Homo sapiens PCDHB15, Protocadherin beta-15

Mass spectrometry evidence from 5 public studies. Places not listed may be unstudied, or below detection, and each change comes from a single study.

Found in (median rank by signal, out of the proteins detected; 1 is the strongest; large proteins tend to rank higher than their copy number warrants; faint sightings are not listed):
* gastric tumor tissue | #48 of 1500 (1 study)
* gastric tumor tissue immune cells | #51 of 1600 (1 study)
* gastric tumor stroma | #78 of 1500 (1 study)
* iPSC-derived cardiomyocytes | #6100 of 11000 (1 study)

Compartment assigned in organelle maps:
* plasma membrane | iNeurons

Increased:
* H9 human embryonic stem cells differentiating into induced neurons by NGN2 induction; day 12 vs day 0 of neuronal differentiation: 1.4x (n=2)
* human iPSC-derived cells carrying doxycycline-inducible NGN2, cultured feeder-free; day 14 of neuronal induction vs undifferentiated iPSCs: quantified only in Day 14 neurons (n=3)

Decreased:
* H9 human embryonic stem cells differentiating into induced neurons by NGN2 induction; day 2 vs day 0 of neuronal differentiation: 2.2x (n=2)